# Proteasome subunit beta type-6 (PBA1) in Arabidopsis thaliana

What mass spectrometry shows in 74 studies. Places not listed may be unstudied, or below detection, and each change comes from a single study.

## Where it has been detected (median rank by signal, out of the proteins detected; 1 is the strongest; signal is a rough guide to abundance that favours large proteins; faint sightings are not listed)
- embryo — rank 120 of 1900 (1 study)
- leaf epidermis — rank 360 of 3700 (1 study)
- cultured cells — rank 360 of 3500 (3 studies, 230 to 750)
- root — rank 430 of 4800 (7 studies, 180 to 1500)
- rosette — rank 340 of 2500 (5 studies, 280 to 850)
- mature pollen — rank 440 of 3700 (1 study)
- seed — rank 280 of 1400 (3 studies, 260 to 350)
- cell suspension culture — rank 520 of 4800 (1 study)
- leaf trichomes — rank 230 of 940 (1 study)
- dry seed — rank 430 of 2800 (1 study)
- leaf epidermis (Arabidopsis thaliana with Fusarium graminearum) — rank 560 of 3600 (1 study)
- shoot — rank 600 of 4100 (6 studies, 270 to 1000)
- seedling — rank 600 of 3900 (20 studies, middle half 480 to 690)
- leaf — rank 530 of 2500 (15 studies, middle half 420 to 740)
- whole plant — rank 790 of 4600 (5 studies, 560 to 1400)
- seedling (Arabidopsis thaliana with Actinacidiphila cocklensis) — rank 680 of 2400 (1 study)
- seedling (Arabidopsis thaliana with Actinacidiphila bryophytorum) — rank 780 of 2400 (1 study)

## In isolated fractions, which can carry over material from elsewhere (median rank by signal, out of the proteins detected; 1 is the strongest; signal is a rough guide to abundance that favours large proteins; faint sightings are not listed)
- seed, monosomes — rank 330 of 6300 (1 study)
- hypocotyl, cytosol — rank 310 of 2900 (1 study)
- leaf, soluble fraction — rank 180 of 790 (1 study)
- seed, polysomes — rank 460 of 5300 (1 study)
- leaf apoplast, apoplastic fluid — rank 290 of 1800 (1 study)
- leaf, membranes — rank 330 of 2000 (2 studies, 200 to 470)
- cell suspension culture, soluble fraction — rank 570 of 6000 (1 study)
- leaf apoplast, apoplastic fluid (Arabidopsis thaliana with Albugo laibachii) — rank 350 of 2000 (1 study)
- leaf apoplast, apoplastic fluid (Arabidopsis thaliana with Albugo candida) — rank 410 of 2000 (1 study)
- cotyledon, soluble fraction — rank 480 of 1800 (1 study)

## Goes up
- 72 h vs 48 h after imbibition — seeds of Arabidopsis thaliana Col-0 — 1.9x (n=3)
- Cvi-0 vs Col-0, imbibed seeds, monosomal fraction — seeds of Arabidopsis thaliana accession Cvi-0 vs seeds of Arabidopsis thaliana accession Col-0 — 2.5x (n=3)
- Cvi-0 vs Col-0, imbibed seeds, polysomal fraction — seeds of Arabidopsis thaliana accession Cvi-0 vs seeds of Arabidopsis thaliana accession Col-0 — 1.8x (n=3)
- gun1-101 clpc1 double mutant (20 days) vs wild type (11 days) — seedlings of Arabidopsis thaliana Col-0 — 1.8x (n=3)
- nitrogen starvation vs control with nitrogen, in atg5 knockout — Arabidopsis thaliana plants — 1.6x (n=4)
- nitrogen starvation vs control with nitrogen, in atg7 knockout — Arabidopsis thaliana plants — 1.6x (n=4)

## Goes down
- rve4/6/8 mutant vs wild type, both at ZT0 — rosettes of Arabidopsis thaliana plants — 1.6x (n=3)

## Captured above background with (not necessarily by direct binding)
- MKK2-TurboID pull-down vs TurboID alone — streptavidin-enriched biotinylated proteins from aerial parts of estradiol-induced transgenic Arabidopsis thaliana plants — 3.5x (n=3)
- PAG1 pull-down vs untagged Col-0 control, both without ATP — affinity purifications from Arabidopsis thaliana seedlings — 410x (n=3)
- RPT4a pull-down vs untagged Col-0 control, both without ATP — affinity purifications from Arabidopsis thaliana seedlings — 32x (n=3)
- RPT4b pull-down vs untagged Col-0 control, both without ATP — affinity purifications from Arabidopsis thaliana seedlings — 19x (n=3)
- PAG1 pull-down vs untagged Col-0 control, both with ATP — affinity purifications from Arabidopsis thaliana seedlings — 150x (n=3)
- RPT4a pull-down vs untagged Col-0 control, both with ATP — affinity purifications from Arabidopsis thaliana seedlings — 100x (n=3)
- 3HA-FBW2 pull-down vs Col-0 control — anti-HA immunoprecipitates from Arabidopsis thaliana seedlings — 3.8x (n=4)
- 3HA-FBW2 pull-down in ago1-27 mutant vs Col-0 control — anti-HA immunoprecipitates from Arabidopsis thaliana seedlings — 3.3x (n=4)
- AP-3β-GFP pull-down vs GFP alone — anti-GFP pull-downs from 7-day-old Arabidopsis thaliana seedlings expressing AP-3β-GFP vs anti-GFP pull-downs from 7-day-old Arabidopsis thaliana seedlings expressing GFP — quantified only in AP-3β-GFP (n=2)
- VRN1-FLAG line #37 IP vs IP in wild type without the transgene — anti-FLAG immunoprecipitates from crosslinked nuclei of Arabidopsis thaliana seedlings — 6.5x (n=2)